## Whole-cell proteome of parental Saccharomyces cerevisiae BY4742 grown in YPD with estradiol [1-245 of 2951]

Laboratory yeast strain BY4742, the parental background used to build estradiol-dependent biocontainment strains, was grown in glucose-rich YPD medium with 1 µM estradiol and harvested a few hours after dilution, during exponential growth. Washed cells were lysed in detergent and their total protein was digested and measured. Estradiol has no known role in normal yeast physiology. It was added so that these cells match the engineered strains, whose tagged essential proteins stay stable only while the hormone is present.

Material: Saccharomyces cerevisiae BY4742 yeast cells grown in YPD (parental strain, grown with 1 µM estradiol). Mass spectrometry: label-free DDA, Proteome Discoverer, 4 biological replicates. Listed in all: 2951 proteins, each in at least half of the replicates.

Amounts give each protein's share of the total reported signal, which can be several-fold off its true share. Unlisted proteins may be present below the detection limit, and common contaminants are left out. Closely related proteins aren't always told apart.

| gene name | protein id | protein name | abundance (%) |
| --- | --- | --- | --- |
| TDH3 | P00359 | Glyceraldehyde-3-phosphate dehydrogenase 3 | 5.9 |
| TEF1 | P02994 | Elongation factor 1-alpha | 3.9 |
| CDC19 | P00549 | Pyruvate kinase 1 | 3.9 |
| ENO2 | P00925 | Enolase 2 | 3.8 |
| PDC1 | P06169 | Pyruvate decarboxylase isozyme 1 | 3 |
| PGK1 | P00560 | Phosphoglycerate kinase | 2.8 |
| ADH1 | P00330 | Alcohol dehydrogenase 1 | 2.4 |
| FBA1 | P14540 | Fructose-bisphosphate aldolase | 1.9 |
| EFT1 | P32324 | Elongation factor 2 | 1.6 |
| SSA2 | P10592 | Heat shock protein SSA2 | 1.3 |
| SSB1 | P11484 | Ribosome-associated molecular chaperone SSB1 | 1.2 |
| GPM1 | P00950 | Phosphoglycerate mutase 1 | 1.1 |
| YEF3 | P16521 | Elongation factor 3A | 0.99 |
| RPL3 | P14126 | Large ribosomal subunit protein uL3 | 0.93 |
| TPI1 | P00942 | Triosephosphate isomerase | 0.82 |
| RPS1B | P23248 | Small ribosomal subunit protein eS1B | 0.79 |
| RPL4A | P10664 | Large ribosomal subunit protein uL4A | 0.75 |
| HSC82 | P15108 | ATP-dependent molecular chaperone HSC82 | 0.7 |
| RPS3 | P05750 | Small ribosomal subunit protein uS3 | 0.63 |
| PGI1 | P12709 | Glucose-6-phosphate isomerase | 0.61 |
| ACC1 | Q00955 | Acetyl-CoA carboxylase | 0.61 |
| RPL2B | P0CX46 | Large ribosomal subunit protein uL2B | 0.6 |
| RPS4A | P0CX35 | Small ribosomal subunit protein eS4A | 0.59 |
| PMA1 | P05030 | Plasma membrane ATPase 1 | 0.59 |
| RPL8B | P29453 | Large ribosomal subunit protein eL8B | 0.57 |
| RPL7A | P05737 | Large ribosomal subunit protein uL30A | 0.56 |
| ASC1 | P38011 | Small ribosomal subunit protein RACK1 | 0.54 |
| FAS1 | P07149 | Fatty acid synthase subunit beta | 0.48 |
| RPS18B | P0CX56 | Small ribosomal subunit protein uS13B | 0.48 |
| RPL10 | P41805 | Large ribosomal subunit protein uL16 | 0.47 |
| RPS6A | P0CX37 | Small ribosomal subunit protein eS6A | 0.47 |
| RPS17B | P14127 | Small ribosomal subunit protein eS17B | 0.45 |
| RPS11B | P0CX48 | Small ribosomal subunit protein uS17B | 0.43 |
| RPS9B | P05755 | Small ribosomal subunit protein uS4B | 0.43 |
| RPP0 | P05317 | Large ribosomal subunit protein uL10 | 0.42 |
| RPS7A | P26786 | Small ribosomal subunit protein eS7A | 0.42 |
| RPL20B | P0CX24 | Large ribosomal subunit protein eL20B | 0.42 |
| RPS5 | P26783 | Small ribosomal subunit protein uS7 | 0.42 |
| TIF1 | P10081 | ATP-dependent RNA helicase eIF4A | 0.42 |
| ACT1 | P60010 | Actin | 0.41 |
| RPS22B | Q3E7Y3 | Small ribosomal subunit protein uS8B | 0.4 |
| RPL19B | P0CX83 | Large ribosomal subunit protein eL19 | 0.4 |
| RPL17A | P05740 | Large ribosomal subunit protein uL22A | 0.38 |
| RPS0B | P46654 | Small ribosomal subunit protein uS2B | 0.38 |
| RPS8A | P0CX39 | Small ribosomal subunit protein eS8A | 0.38 |
| RPL1A | P0CX43 | Large ribosomal subunit protein uL1A | 0.36 |
| RPS2 | P25443 | Small ribosomal subunit protein uS5 | 0.36 |
| RPL15A | P05748 | Large ribosomal subunit protein eL15A | 0.36 |
| ILV5 | P06168 | Ketol-acid reductoisomerase, mitochondrial | 0.36 |
| RPS13 | P05756 | Small ribosomal subunit protein uS15 | 0.36 |
| ALD6 | P54115 | Magnesium-activated aldehyde dehydrogenase, cytosolic | 0.35 |
| SSE1 | P32589 | Heat shock protein homolog SSE1 | 0.35 |
| URA2 | P07259 | Multifunctional protein URA2 | 0.35 |
| TIM13 | P53299 | Mitochondrial import inner membrane translocase subunit TIM13 | 0.34 |
| RPL16B | P26785 | Large ribosomal subunit protein uL13B | 0.34 |
| RPL27A | P0C2H6 | Large ribosomal subunit protein eL27A | 0.33 |
| RPS24B | P0CX32 | Small ribosomal subunit protein eS24B | 0.33 |
| RPL18B | P0CX50 | Large ribosomal subunit protein eL18B | 0.32 |
| RPL26A | P05743 | Large ribosomal subunit protein uL24A | 0.32 |
| RPL25 | P04456 | Large ribosomal subunit protein uL23 | 0.31 |
| RPL9A | P05738 | Large ribosomal subunit protein uL6A | 0.31 |
| RPL14A | P36105 | Large ribosomal subunit protein eL14A | 0.31 |
| RPL5 | P26321 | Large ribosomal subunit protein uL18 | 0.31 |
| HXK2 | P04807 | Hexokinase-2 | 0.31 |
| RPL36B | O14455 | Large ribosomal subunit protein eL36B | 0.3 |
| FAS2 | P19097 | Fatty acid synthase subunit alpha | 0.3 |
| FDC1 | Q03034 | Ferulic acid decarboxylase 1 | 0.3 |
| VMA1 | P17255 | V-type proton ATPase catalytic subunit A | 0.3 |
| RPS16B | P0CX52 | Small ribosomal subunit protein uS9B | 0.3 |
| AHP1 | P38013 | Peroxiredoxin AHP1 | 0.29 |
| TSA1 | P34760 | Peroxiredoxin TSA1 | 0.29 |
| RPL12B | P0CX54 | Large ribosomal subunit protein uL11B | 0.28 |
| TEF4 | P36008 | Elongation factor 1-gamma 2 | 0.28 |
| TDH2 | P00358 | Glyceraldehyde-3-phosphate dehydrogenase 2 | 0.28 |
| RPL23B | P0CX42 | Large ribosomal subunit protein uL14B | 0.27 |
| RPL30 | P14120 | Large ribosomal subunit protein eL30 | 0.27 |
| RPL11B | Q3E757 | Large ribosomal subunit protein uL5B | 0.27 |
| ADE6 | P38972 | Phosphoribosylformylglycinamidine synthase | 0.26 |
| CPR1 | P14832 | Peptidyl-prolyl cis-trans isomerase | 0.26 |
| RPL31A | P0C2H8 | Large ribosomal subunit protein eL31A | 0.26 |
| RPS12 | P48589 | Small ribosomal subunit protein eS12 | 0.25 |
| RPL35B | P0CX85 | Large ribosomal subunit protein uL29B | 0.25 |
| RPS20 | P38701 | Small ribosomal subunit protein uS10 | 0.25 |
| TKL1 | P23254 | Transketolase 1 | 0.25 |
| RPS19B | P07281 | Small ribosomal subunit protein eS19B | 0.25 |
| RPS31 | P05759 | Ubiquitin-ribosomal protein eS31 fusion protein | 0.24 |
| RPL6B | P05739 | Large ribosomal subunit protein eL6B | 0.24 |
| RPS15 | Q01855 | Small ribosomal subunit protein uS19 | 0.24 |
| RPL21A | Q02753 | Large ribosomal subunit protein eL21A | 0.24 |
| PFK1 | P16861 | ATP-dependent 6-phosphofructokinase subunit alpha | 0.24 |
| RPL32 | P38061 | Large ribosomal subunit protein eL32 | 0.24 |
| GPP1 | P41277 | Glycerol-1-phosphate phosphohydrolase 1 | 0.23 |
| RPS25A | Q3E792 | Small ribosomal subunit protein eS25A | 0.22 |
| THS1 | P04801 | Threonine--tRNA ligase, cytoplasmic | 0.22 |
| SSC1 | P0CS90 | Import motor subunit, mitochondrial | 0.22 |
| SHM2 | P37291 | Serine hydroxymethyltransferase, cytosolic | 0.21 |
| MET6 | P05694 | 5-methyltetrahydropteroyltriglutamate--homocysteine methyltransferase | 0.21 |
| HSP60 | P19882 | Heat shock protein 60, mitochondrial | 0.21 |
| CYS4 | P32582 | Cystathionine beta-synthase | 0.2 |
| RPS23B | P0CX30 | Small ribosomal subunit protein uS12B | 0.2 |
| TDH1 | P00360 | Glyceraldehyde-3-phosphate dehydrogenase 1 | 0.2 |
| RPL24A | P04449 | Large ribosomal subunit protein eL24A | 0.19 |
| RPL28 | P02406 | Large ribosomal subunit protein uL15 | 0.19 |
| RPL33A | P05744 | Large ribosomal subunit protein eL33A | 0.19 |
| RPS27B | P38711 | Small ribosomal subunit protein eS27B | 0.19 |
| PFK2 | P16862 | ATP-dependent 6-phosphofructokinase subunit beta | 0.18 |
| SAH1 | P39954 | Adenosylhomocysteinase | 0.18 |
| ENO1 | P00924 | Enolase 1 | 0.18 |
| PAB1 | P04147 | Polyadenylate-binding protein, cytoplasmic and nuclear | 0.18 |
| VMA2 | P16140 | V-type proton ATPase subunit B | 0.18 |
| KRS1 | P15180 | Lysine--tRNA ligase, cytoplasmic | 0.17 |
| GRS1 | P38088 | Glycine--tRNA ligase 1, mitochondrial | 0.17 |
| ACO1 | P19414 | Aconitate hydratase, mitochondrial | 0.17 |
| EFB1 | P32471 | Elongation factor 1-beta | 0.17 |
| PSA1 | P41940 | Mannose-1-phosphate guanyltransferase | 0.17 |
| GUS1 | P46655 | Glutamate--tRNA ligase, cytoplasmic | 0.17 |
| RPL34B | P40525 | Large ribosomal subunit protein eL34B | 0.17 |
| ILS1 | P09436 | Isoleucine--tRNA ligase, cytoplasmic | 0.16 |
| RPL38 | P49167 | Large ribosomal subunit protein eL38 | 0.16 |
| OLA1 | P38219 | Obg-like ATPase 1 | 0.16 |
| IPP1 | P00817 | Inorganic pyrophosphatase | 0.16 |
| HHF1 | P02309 | Histone H4 | 0.16 |
| SSZ1 | P38788 | Ribosome-associated complex subunit SSZ1 | 0.16 |
| CDC60 | P26637 | Leucine--tRNA ligase, cytoplasmic | 0.16 |
| HSP104 | P31539 | Heat shock protein 104 | 0.16 |
| RPS26A | P39938 | Small ribosomal subunit protein eS26A | 0.15 |
| STM1 | P39015 | Suppressor protein STM1 | 0.15 |
| GND1 | P38720 | 6-phosphogluconate dehydrogenase, decarboxylating 1 | 0.15 |
| RPS29A | P41057 | Small ribosomal subunit protein uS14A | 0.15 |
| MCM3 | P24279 | DNA replication licensing factor MCM3 | 0.15 |
| POR1 | P04840 | Non-selective voltage-gated ion channel 1 | 0.14 |
| NOP2 | P40991 | 25S rRNA (cytosine(2870)-C(5))-methyltransferase | 0.14 |
| RPS28A | Q3E7X9 | Small ribosomal subunit protein eS28A | 0.14 |
| HYP2 | P23301 | Eukaryotic translation initiation factor 5A-1 | 0.14 |
| PHO13 | P19881 | 4-nitrophenylphosphatase | 0.14 |
| RPS10A | Q08745 | Small ribosomal subunit protein eS10A | 0.14 |
| ELP3 | Q02908 | Elongator complex protein 3 | 0.14 |
| LHP1 | P33399 | La protein homolog | 0.14 |
| DPS1 | P04802 | Aspartate--tRNA ligase, cytoplasmic | 0.14 |
| HOM6 | P31116 | Homoserine dehydrogenase | 0.13 |
| OYE2 | Q03558 | NADPH dehydrogenase 2 | 0.13 |
| SSA1 | P10591 | Heat shock protein SSA1 | 0.13 |
| DUG1 | P43616 | Cys-Gly metallodipeptidase DUG1 | 0.13 |
| HCA4 | P20448 | ATP-dependent RNA helicase HCA4 | 0.13 |
| IMD3 | P50095 | Inosine-5'-monophosphate dehydrogenase 3 | 0.13 |
| VAS1 | P07806 | Valine--tRNA ligase, mitochondrial | 0.13 |
| DED1 | P06634 | ATP-dependent RNA helicase DED1 | 0.13 |
| TMA19 | P35691 | Translationally-controlled tumor protein homolog | 0.12 |
| XPT1 | P47165 | Xanthine phosphoribosyltransferase 1 | 0.12 |
| SCP160 | P06105 | Protein SCP160 | 0.12 |
| SOD1 | P00445 | Superoxide dismutase [Cu-Zn] | 0.12 |
| PYC2 | P32327 | Pyruvate carboxylase 2 | 0.12 |
| ALA1 | P40825 | Alanine--tRNA ligase, mitochondrial | 0.12 |
| HIS4 | P00815 | Histidine biosynthesis trifunctional protein | 0.12 |
| BMH1 | P29311 | Protein BMH1 | 0.11 |
| CDC48 | P25694 | Cell division control protein 48 | 0.11 |
| ATP1 | P07251 | ATP synthase subunit alpha, mitochondrial | 0.11 |
| ADK1 | P07170 | Adenylate kinase | 0.11 |
| RPS7B | P48164 | Small ribosomal subunit protein eS7B | 0.11 |
| TAL1 | P15019 | Transaldolase | 0.11 |
| HHT1 | P61830 | Histone H3 | 0.11 |
| TRR1 | P29509 | Thioredoxin reductase 1 | 0.11 |
| HTA2 | P04912 | Histone H2A.2 | 0.1 |
| ASN2 | P49090 | Asparagine synthetase [glutamine-hydrolyzing] 2 | 0.1 |
| RPL6A | Q02326 | Large ribosomal subunit protein eL6A | 0.1 |
| YHR020W | P38708 | Putative proline--tRNA ligase YHR020W | 0.1 |
| EGD2 | P38879 | Nascent polypeptide-associated complex subunit alpha | 0.1 |
| RPL43A | P0CX25 | Large ribosomal subunit protein eL43A | 0.1 |
| RNR4 | P49723 | Ribonucleoside-diphosphate reductase small chain 2 | 0.1 |
| SES1 | P07284 | Serine--tRNA ligase, cytoplasmic | 0.1 |
| YDR341C | Q05506 | Arginine--tRNA ligase, cytoplasmic | 0.099 |
| ADE17 | P38009 | Bifunctional purine biosynthesis protein ADE17 | 0.099 |
| SEC53 | P07283 | Phosphomannomutase | 0.097 |
| SAM2 | P19358 | S-adenosylmethionine synthase 2 | 0.096 |
| GUA1 | P38625 | GMP synthase [glutamine-hydrolyzing] | 0.095 |
| RPS1A | P33442 | Small ribosomal subunit protein eS1A | 0.095 |
| MDN1 | Q12019 | Midasin | 0.094 |
| ADE3 | P07245 | C-1-tetrahydrofolate synthase, cytoplasmic | 0.093 |
| ILV3 | P39522 | Dihydroxy-acid dehydratase, mitochondrial | 0.093 |
| NOP1 | P15646 | rRNA 2'-O-methyltransferase fibrillarin | 0.093 |
| MAS1 | P10507 | Mitochondrial-processing peptidase subunit beta | 0.093 |
| UGP1 | P32861 | UTP--glucose-1-phosphate uridylyltransferase | 0.092 |
| CYS3 | P31373 | Cystathionine gamma-lyase | 0.091 |
| KAP123 | P40069 | Importin subunit beta-4 | 0.09 |
| TCP1 | P12612 | T-complex protein 1 subunit alpha | 0.09 |
| SUB2 | Q07478 | ATP-dependent RNA helicase SUB2 | 0.089 |
| DED81 | P38707 | Asparagine--tRNA ligase, cytoplasmic | 0.088 |
| RPG1 | P38249 | Eukaryotic translation initiation factor 3 subunit A | 0.088 |
| ATP2 | P00830 | ATP synthase subunit beta, mitochondrial | 0.088 |
| URA1 | P28272 | Dihydroorotate dehydrogenase (fumarate) | 0.087 |
| ADE57 | P07244 | Bifunctional purine biosynthetic protein ADE5,7 | 0.086 |
| THR4 | P16120 | Threonine synthase | 0.085 |
| NOP56 | Q12460 | Nucleolar protein 56 | 0.085 |
| GDH1 | P07262 | NADP-specific glutamate dehydrogenase 1 | 0.082 |
| ARB1 | P40024 | ABC transporter ATP-binding protein ARB1 | 0.081 |
| PGC1 | Q08959 | Phosphatidylglycerol phospholipase C | 0.08 |
| TRP5 | P00931 | Tryptophan synthase | 0.08 |
| GLT1 | Q12680 | Glutamate synthase [NADH] | 0.079 |
| MMF1 | P40185 | Protein MMF1, mitochondrial | 0.078 |
| GCD11 | P32481 | Eukaryotic translation initiation factor 2 subunit gamma | 0.078 |
| PET9 | P18239 | ADP,ATP carrier protein 2 | 0.077 |
| KAR2 | P16474 | Endoplasmic reticulum chaperone BiP | 0.076 |
| LEU1 | P07264 | 3-isopropylmalate dehydratase | 0.075 |
| ARC1 | P46672 | tRNA-aminoacylation cofactor ARC1 | 0.075 |
| GLN4 | P13188 | Glutamine--tRNA ligase | 0.075 |
| ARF1 | P11076 | ADP-ribosylation factor 1 | 0.075 |
| YDJ1 | P25491 | Mitochondrial protein import protein MAS5 | 0.075 |
| VTC2 | P43585 | Vacuolar transporter chaperone complex subunit 2 | 0.075 |
| RPL39 | P04650 | Large ribosomal subunit protein eL39 | 0.074 |
| RTN1 | Q04947 | Reticulon-like protein 1 | 0.074 |
| ZUO1 | P32527 | Zuotin | 0.073 |
| XRN1 | P22147 | 5'-3' exoribonuclease 1 | 0.073 |
| MET17 | P06106 | Homocysteine/cysteine synthase | 0.073 |
| HOM2 | P13663 | Aspartate-semialdehyde dehydrogenase | 0.073 |
| RPS30A | P0CX33 | Small ribosomal subunit protein eS30A | 0.073 |
| FRS1 | P15624 | Phenylalanine--tRNA ligase beta subunit | 0.072 |
| VPH1 | P32563 | V-type proton ATPase subunit a, vacuolar isoform | 0.07 |
| ERG13 | P54839 | Hydroxymethylglutaryl-CoA synthase | 0.07 |
| MSH6 | Q03834 | DNA mismatch repair protein MSH6 | 0.07 |
| ERG10 | P41338 | Acetyl-CoA acetyltransferase | 0.07 |
| MAP1 | Q01662 | Methionine aminopeptidase 1 | 0.069 |
| RPL22A | P05749 | Large ribosomal subunit protein eL22A | 0.069 |
| SPT5 | P27692 | Transcription elongation factor SPT5 | 0.068 |
| STI1 | P15705 | Heat shock protein STI1 | 0.067 |
| KAP95 | Q06142 | Importin subunit beta-1 | 0.067 |
| ARO1 | P08566 | Pentafunctional AROM polypeptide | 0.067 |
| CLU1 | Q03690 | Clustered mitochondria protein 1 | 0.066 |
| DBP2 | P24783 | ATP-dependent RNA helicase DBP2 | 0.066 |
| COF1 | Q03048 | Cofilin | 0.066 |
| RRP5 | Q05022 | rRNA biogenesis protein RRP5 | 0.065 |
| LEU4 | P06208 | 2-isopropylmalate synthase | 0.065 |
| EGD1 | Q02642 | Nascent polypeptide-associated complex subunit beta-1 | 0.064 |
| HXK1 | P04806 | Hexokinase-1 | 0.063 |
| DYS1 | P38791 | Deoxyhypusine synthase | 0.063 |
| PUS7 | Q08647 | Multisubstrate pseudouridine synthase 7 | 0.062 |
| MES1 | P00958 | Methionine--tRNA ligase, cytoplasmic | 0.062 |
| FAA1 | P30624 | Long-chain-fatty-acid--CoA ligase 1 | 0.062 |
| GCN1 | P33892 | eIF-2-alpha kinase activator GCN1 | 0.062 |
| ADE13 | Q05911 | Adenylosuccinate lyase | 0.062 |
| FKS1 | P38631 | 1,3-beta-glucan synthase component FKS1 | 0.061 |
| AAT2 | P23542 | Aspartate aminotransferase, cytoplasmic | 0.06 |
| ADO1 | P47143 | Adenosine kinase | 0.059 |
| URA7 | P28274 | CTP synthase 1 | 0.059 |
| GLN1 | P32288 | Glutamine synthetase | 0.059 |
| TIF3 | P34167 | Eukaryotic translation initiation factor 4B | 0.059 |

Glycolytic and fermentative enzymes dominate the list, among them glyceraldehyde-3-phosphate dehydrogenase (TDH3), pyruvate kinase (CDC19), enolase (ENO2), pyruvate decarboxylase (PDC1) and alcohol dehydrogenase (ADH1). This is the expected profile of yeast fermenting glucose. Translation elongation factors (TEF1 ranks second), Hsp70 chaperones and many ribosomal proteins are also prominent, as expected for rapidly growing cells. Values are each protein's share of the total measured protein intensity, not absolute amounts.